== Ixodes ricinus A0A0K8REZ9 putative carbonyl reductase ==

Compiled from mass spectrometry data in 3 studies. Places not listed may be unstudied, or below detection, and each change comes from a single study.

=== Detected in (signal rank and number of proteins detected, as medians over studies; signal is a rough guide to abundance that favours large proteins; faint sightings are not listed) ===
- midgut [#280 of 800 (3 studies, 230 to 400)]

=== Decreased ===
- 1 day of feeding vs unfed, in midgut of adult female Ixodes ricinus ticks: 1.8x (n=3)
- 3 days of feeding vs unfed, in midgut of adult female Ixodes ricinus ticks: 2.7x (n=3)
- 5 days of feeding vs unfed, in midgut of adult female Ixodes ricinus ticks: 2.4x (n=3)